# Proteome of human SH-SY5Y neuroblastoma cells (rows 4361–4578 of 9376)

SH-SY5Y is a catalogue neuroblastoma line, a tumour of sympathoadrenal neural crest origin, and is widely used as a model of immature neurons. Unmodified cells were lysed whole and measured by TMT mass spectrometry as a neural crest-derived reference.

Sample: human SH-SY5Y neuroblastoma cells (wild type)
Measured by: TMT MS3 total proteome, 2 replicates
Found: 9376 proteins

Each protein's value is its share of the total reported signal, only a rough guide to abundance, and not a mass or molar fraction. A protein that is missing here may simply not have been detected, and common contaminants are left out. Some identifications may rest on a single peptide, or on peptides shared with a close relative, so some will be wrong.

4361. EGFR (Epidermal growth factor receptor)  48 ppm
4362. TSC22D1 (TSC22 domain family protein 1)  48 ppm
4363. SNX4 (Sorting nexin-4)  48 ppm
4364. REST (RE1-silencing transcription factor)  48 ppm
4365. SDHC (Succinate dehydrogenase cytochrome b560 subunit, mitochondrial)  48 ppm
4366. IQGAP3 (Ras GTPase-activating-like protein IQGAP3)  48 ppm
4367. CC2D1B (Coiled-coil and C2 domain-containing protein 1B)  47 ppm
4368. COX15 (Heme A synthase COX15)  47 ppm
4369. PFN2 (Profilin-2)  47 ppm
4370. NYNRIN (Protein NYNRIN)  47 ppm
4371. DPH5 (Diphthine methyl ester synthase)  47 ppm
4372. UNC119B (Protein unc-119 homolog B)  47 ppm
4373. TRUB1 (Pseudouridylate synthase TRUB1)  47 ppm
4374. PIP4P1 (Type 1 phosphatidylinositol 4,5-bisphosphate 4-phosphatase)  47 ppm
4375. PITPNC1 (Cytoplasmic phosphatidylinositol transfer protein 1)  47 ppm
4376. SPDL1 (Protein Spindly)  47 ppm
4377. SF3B4 (Splicing factor 3B subunit 4)  47 ppm
4378. PRKAG2 (5'-AMP-activated protein kinase subunit gamma-2)  47 ppm
4379. TMEM201 (Transmembrane protein 201)  47 ppm
4380. GTF2A2 (Transcription initiation factor IIA subunit 2)  47 ppm
4381. MBOAT2 (Membrane-bound glycerophospholipid O-acyltransferase 2)  47 ppm
4382. SLAIN2 (SLAIN motif-containing protein 2)  47 ppm
4383. FASTKD5 (FAST kinase domain-containing protein 5, mitochondrial)  47 ppm
4384. ANKRD30A (Ankyrin repeat domain-containing protein 30A)  47 ppm
4385. CISD3 (CDGSH iron-sulfur domain-containing protein 3, mitochondrial)  47 ppm
4386. FSIP2 (Fibrous sheath-interacting protein 2)  47 ppm
4387. MET (Hepatocyte growth factor receptor)  47 ppm
4388. MEAF6 (Chromatin modification-related protein MEAF6)  47 ppm
4389. DAG1 (Dystroglycan 1)  47 ppm
4390. GPC6 (Glypican-6)  47 ppm
4391. SMG7 (Nonsense-mediated mRNA decay factor SMG7)  47 ppm
4392. MED14 (Mediator of RNA polymerase II transcription subunit 14)  47 ppm
4393. UXT (Protein UXT)  47 ppm
4394. PPP1R14A (Protein phosphatase 1 regulatory subunit 14A)  47 ppm
4395. SSR3 (Translocon-associated protein subunit gamma)  47 ppm
4396. OVCA2 (Esterase OVCA2)  47 ppm
4397. SLC44A2 (Choline transporter-like protein 2)  47 ppm
4398. TDRD6 (Tudor domain-containing protein 6)  47 ppm
4399. TFAP4 (Transcription factor AP-4)  47 ppm
4400. TNRC18 (Trinucleotide repeat-containing gene 18 protein)  47 ppm
4401. RAB23 (Ras-related protein Rab-23)  47 ppm
4402. ARF6 (ADP-ribosylation factor 6)  47 ppm
4403. DHX33 (ATP-dependent RNA helicase DHX33)  47 ppm
4404. GTF2H2 (General transcription factor IIH subunit 2)  47 ppm
4405. KSR2 (Kinase suppressor of Ras 2)  47 ppm
4406. COPS8 (COP9 signalosome complex subunit 8)  47 ppm
4407. CLMN (Calmin)  47 ppm
4408. LRIF1 (Ligand-dependent nuclear receptor-interacting factor 1)  46 ppm
4409. COQ3 (Ubiquinone biosynthesis O-methyltransferase, mitochondrial)  46 ppm
4410. ARFIP2 (Arfaptin-2)  46 ppm
4411. STK38L (Serine/threonine-protein kinase 38-like)  46 ppm
4412. RBPJ (Recombining binding protein suppressor of hairless)  46 ppm
4413. CAMLG (Guided entry of tail-anchored proteins factor CAMLG)  46 ppm
4414. MAP3K7 (Mitogen-activated protein kinase kinase kinase 7)  46 ppm
4415. ZNF592 (Zinc finger protein 592)  46 ppm
4416. MRM1 (rRNA methyltransferase 1, mitochondrial)  46 ppm
4417. PCLO (Protein piccolo)  46 ppm
4418. ENDOG (Endonuclease G, mitochondrial)  46 ppm
4419. ICE1 (Little elongation complex subunit 1)  46 ppm
4420. PTPRS (Receptor-type tyrosine-protein phosphatase S)  46 ppm
4421. GTF2H1 (General transcription factor IIH subunit 1)  46 ppm
4422. MALSU1 (Mitochondrial assembly of ribosomal large subunit protein 1)  46 ppm
4423. TANK (TRAF family member-associated NF-kappa-B activator)  46 ppm
4424. STARD9 (StAR-related lipid transfer protein 9)  46 ppm
4425. COA3 (Cytochrome c oxidase assembly factor 3 homolog, mitochondrial)  46 ppm
4426. TTC21B (Tetratricopeptide repeat protein 21B)  46 ppm
4427. P3H3 (Prolyl 3-hydroxylase 3)  46 ppm
4428. PIKFYVE (1-phosphatidylinositol 3-phosphate 5-kinase)  46 ppm
4429. NHEJ1 (Non-homologous end-joining factor 1)  46 ppm
4430. CTDP1 (RNA polymerase II subunit A C-terminal domain phosphatase)  46 ppm
4431. ZHX1 (Zinc fingers and homeoboxes protein 1)  46 ppm
4432. HPS5 (BLOC-2 complex member HPS5)  46 ppm
4433. REEP4 (Receptor expression-enhancing protein 4)  46 ppm
4434. CABLES1 (CDK5 and ABL1 enzyme substrate 1)  46 ppm
4435. PTEN (Phosphatidylinositol 3,4,5-trisphosphate 3-phosphatase and dual-specificity protein phosphatase PTEN)  46 ppm
4436. BAIAP2L1 (BAR/IMD domain-containing adapter protein 2-like 1)  46 ppm
4437. ABLIM1 (Actin-binding LIM protein 1)  46 ppm
4438. MEIS2 (Homeobox protein Meis2)  46 ppm
4439. PIK3R1 (Phosphatidylinositol 3-kinase regulatory subunit alpha)  46 ppm
4440. FRA10AC1 (Protein FRA10AC1)  46 ppm
4441. ZNF740 (Zinc finger protein 740)  46 ppm
4442. TAF2 (Transcription initiation factor TFIID subunit 2)  46 ppm
4443. MRPL52 (Large ribosomal subunit protein mL52)  46 ppm
4444. SPART (Spartin)  46 ppm
4445. COMMD1 (COMM domain-containing protein 1)  46 ppm
4446. STX1B (Syntaxin-1B)  46 ppm
4447. VASP (Vasodilator-stimulated phosphoprotein)  46 ppm
4448. ATP5F1D (ATP synthase F(1) complex subunit delta, mitochondrial)  46 ppm
4449. TPRKB (EKC/KEOPS complex subunit TPRKB)  46 ppm
4450. PRXL2B (Prostamide/prostaglandin F synthase)  46 ppm
4451. PSMG1 (Proteasome assembly chaperone 1)  46 ppm
4452. ATP6V0A2 (V-type proton ATPase 116 kDa subunit a 2)  46 ppm
4453. TOX (Thymocyte selection-associated high mobility group box protein TOX)  46 ppm
4454. LIN7C (Protein lin-7 homolog C)  46 ppm
4455. ERCC5 (DNA excision repair protein ERCC-5)  46 ppm
4456. NSUN4 (5-cytosine rRNA methyltransferase NSUN4)  46 ppm
4457. SCAP (Sterol regulatory element-binding protein cleavage-activating protein)  46 ppm
4458. ACOX3 (Peroxisomal acyl-coenzyme A oxidase 3)  46 ppm
4459. VPS28 (Vacuolar protein sorting-associated protein 28 homolog)  46 ppm
4460. DENND2A (DENN domain-containing protein 2A)  46 ppm
4461. ZNF532 (Zinc finger protein 532)  46 ppm
4462. CCDC57 (Coiled-coil domain-containing protein 57)  46 ppm
4463. EPN2 (Epsin-2)  46 ppm
4464. TMEM97 (Sigma intracellular receptor 2)  45 ppm
4465. BRIP1 (Fanconi anemia group J protein)  45 ppm
4466. ZFC3H1 (Zinc finger C3H1 domain-containing protein)  45 ppm
4467. VGLL4 (Transcription cofactor vestigial-like protein 4)  45 ppm
4468. KIF3C (Kinesin-like protein KIF3C)  45 ppm
4469. CTSV (Cathepsin L2)  45 ppm
4470. TP53I3 (Quinone oxidoreductase PIG3)  45 ppm
4471. BECN1 (Beclin-1)  45 ppm
4472. MRPL55 (Large ribosomal subunit protein mL55)  45 ppm
4473. STXBP4 (Syntaxin-binding protein 4)  45 ppm
4474. NDUFA13 (NADH dehydrogenase [ubiquinone] 1 alpha subcomplex subunit 13)  45 ppm
4475. C5orf34 (Uncharacterized protein C5orf34)  45 ppm
4476. MTHFR (Methylenetetrahydrofolate reductase (NADPH))  45 ppm
4477. CNTRL (Centriolin)  45 ppm
4478. UBE2J1 (Ubiquitin-conjugating enzyme E2 J1)  45 ppm
4479. MGST3 (Glutathione S-transferase 3, mitochondrial)  45 ppm
4480. TAF4 (Transcription initiation factor TFIID subunit 4)  45 ppm
4481. PHKG2 (Phosphorylase b kinase gamma catalytic chain, liver/testis isoform)  45 ppm
4482. VKORC1 (Vitamin K epoxide reductase complex subunit 1)  45 ppm
4483. KTI12 (Protein KTI12 homolog)  45 ppm
4484. SUN2 (SUN domain-containing protein 2)  45 ppm
4485. ELP4 (Elongator complex protein 4)  45 ppm
4486. CNNM4 (Metal transporter CNNM4)  45 ppm
4487. ARID4A (AT-rich interactive domain-containing protein 4A)  45 ppm
4488. LRRC8A (Volume-regulated anion channel subunit LRRC8A)  45 ppm
4489. GIPC1 (PDZ domain-containing protein GIPC1)  45 ppm
4490. ACBD5 (Acyl-CoA-binding domain-containing protein 5)  45 ppm
4491. HOMER1 (Homer protein homolog 1)  45 ppm
4492. MRPS34 (Small ribosomal subunit protein mS34)  45 ppm
4493. SUZ12 (Polycomb protein SUZ12)  45 ppm
4494. GOSR2 (Golgi SNAP receptor complex member 2)  45 ppm
4495. DPH6 (Diphthine--ammonia ligase)  45 ppm
4496. ITCH (E3 ubiquitin-protein ligase Itchy homolog)  45 ppm
4497. RALB (Ras-related protein Ral-B)  45 ppm
4498. UBL5 (Ubiquitin-like protein 5)  45 ppm
4499. DDB2 (DNA damage-binding protein 2)  45 ppm
4500. ZFYVE16 (Zinc finger FYVE domain-containing protein 16)  45 ppm
4501. VTI1A (Vesicle transport through interaction with t-SNAREs homolog 1A)  45 ppm
4502. ASCC2 (Activating signal cointegrator 1 complex subunit 2)  45 ppm
4503. TRIAP1 (TP53-regulated inhibitor of apoptosis 1)  45 ppm
4504. NDUFB5 (NADH dehydrogenase [ubiquinone] 1 beta subcomplex subunit 5, mitochondrial)  45 ppm
4505. EIF1AD (Probable RNA-binding protein EIF1AD)  45 ppm
4506. INTS15 (Integrator complex subunit 15)  45 ppm
4507. EXTL3 (Exostosin-like 3)  45 ppm
4508. NPC2 (NPC intracellular cholesterol transporter 2)  45 ppm
4509. SLC29A1 (Equilibrative nucleoside transporter 1)  45 ppm
4510. ITGA2 (Integrin alpha-2)  45 ppm
4511. ZNF281 (Zinc finger protein 281)  44 ppm
4512. ARFGAP1 (ADP-ribosylation factor GTPase-activating protein 1)  44 ppm
4513. GON7 (EKC/KEOPS complex subunit GON7)  44 ppm
4514. RALGAPA2 (Ral GTPase-activating protein subunit alpha-2)  44 ppm
4515. ANKRD50 (Ankyrin repeat domain-containing protein 50)  44 ppm
4516. INTS5 (Integrator complex subunit 5)  44 ppm
4517. RNASET2 (Ribonuclease T2)  44 ppm
4518. SGSM3 (Small G protein signaling modulator 3)  44 ppm
4519. AHDC1 (Transcription factor Gibbin)  44 ppm
4520. BICD2 (Protein bicaudal D homolog 2)  44 ppm
4521. MRPL27 (Large ribosomal subunit protein bL27m)  44 ppm
4522. NSMCE3 (Non-structural maintenance of chromosomes element 3 homolog)  44 ppm
4523. MICALL1 (MICAL-like protein 1)  44 ppm
4524. MGRN1 (E3 ubiquitin-protein ligase MGRN1)  44 ppm
4525. RCC1L (RCC1-like G exchanging factor-like protein)  44 ppm
4526. SFXN2 (Sideroflexin-2)  44 ppm
4527. ZNF579 (Zinc finger protein 579)  44 ppm
4528. NAGK (N-acetyl-D-glucosamine kinase)  44 ppm
4529. VPS25 (Vacuolar protein-sorting-associated protein 25)  44 ppm
4530. ZNF22 (Zinc finger protein 22)  44 ppm
4531. TARS3 (Threonine--tRNA ligase 2, cytoplasmic)  44 ppm
4532. AP4E1 (AP-4 complex subunit epsilon-1)  44 ppm
4533. MMAB (Corrinoid adenosyltransferase MMAB)  44 ppm
4534. PATZ1 (POZ-, AT hook-, and zinc finger-containing protein 1)  44 ppm
4535. PRR14L (Protein PRR14L)  44 ppm
4536. PALS1 (Protein PALS1)  44 ppm
4537. GKAP1 (G kinase-anchoring protein 1)  44 ppm
4538. BTBD2 (BTB/POZ domain-containing protein 2)  44 ppm
4539. NDRG2 (Protein NDRG2)  44 ppm
4540. SUMF2 (Inactive C-alpha-formylglycine-generating enzyme 2)  44 ppm
4541. LPGAT1 (Acyl-CoA:lysophosphatidylglycerol acyltransferase 1)  44 ppm
4542. PRKCG (Protein kinase C gamma type)  44 ppm
4543. AFG2B (ATPase family gene 2 protein homolog B)  44 ppm
4544. LIX1L (LIX1-like protein)  44 ppm
4545. PBXIP1 (Pre-B-cell leukemia transcription factor-interacting protein 1)  44 ppm
4546. RFX5 (DNA-binding protein RFX5)  44 ppm
4547. BLOC1S1 (Biogenesis of lysosome-related organelles complex 1 subunit 1)  44 ppm
4548. RLIG1 (RNA ligase 1)  44 ppm
4549. TXNL4B (Thioredoxin-like protein 4B)  44 ppm
4550. REXO4 (RNA exonuclease 4)  44 ppm
4551. SNX7 (Sorting nexin-7)  44 ppm
4552. NDE1 (Nuclear distribution protein nudE homolog 1)  44 ppm
4553. GALNS (N-acetylgalactosamine-6-sulfatase)  43 ppm
4554. VEZF1 (Vascular endothelial zinc finger 1)  43 ppm
4555. TSC22D3 (TSC22 domain family protein 3)  43 ppm
4556. BAG4 (BAG family molecular chaperone regulator 4)  43 ppm
4557. CXADR (Coxsackievirus and adenovirus receptor)  43 ppm
4558. RIMBP2 (RIMS-binding protein 2)  43 ppm
4559. C11orf98 (Uncharacterized protein C11orf98)  43 ppm
4560. BRAP (BRCA1-associated protein)  43 ppm
4561. HOXD9 (Homeobox protein Hox-D9)  43 ppm
4562. LAMA3 (Laminin subunit alpha-3)  43 ppm
4563. NXN (Nucleoredoxin)  43 ppm
4564. CARHSP1 (Calcium-regulated heat-stable protein 1)  43 ppm
4565. BBX (HMG box transcription factor BBX)  43 ppm
4566. ELOF1 (Transcription elongation factor 1 homolog)  43 ppm
4567. PSMC3IP (Homologous-pairing protein 2 homolog)  43 ppm
4568. SBF2 (Myotubularin-related protein 13)  43 ppm
4569. EXD2 (Exonuclease 3'-5' domain-containing protein 2)  43 ppm
4570. KDM2B (Lysine-specific demethylase 2B)  43 ppm
4571. MTNAP1 (Mitochondrial nucleoid-associated protein 1)  43 ppm
4572. TLE3 (Transducin-like enhancer protein 3)  43 ppm
4573. LRRC20 (Leucine-rich repeat-containing protein 20)  43 ppm
4574. SPECC1 (Cytospin-B)  43 ppm
4575. TRIM36 (E3 ubiquitin-protein ligase TRIM36)  43 ppm
4576. WDFY3 (WD repeat and FYVE domain-containing protein 3)  43 ppm
4577. FNTA (Protein farnesyltransferase/geranylgeranyltransferase type-1 subunit alpha)  43 ppm
4578. RAB8A (Ras-related protein Rab-8A)  43 ppm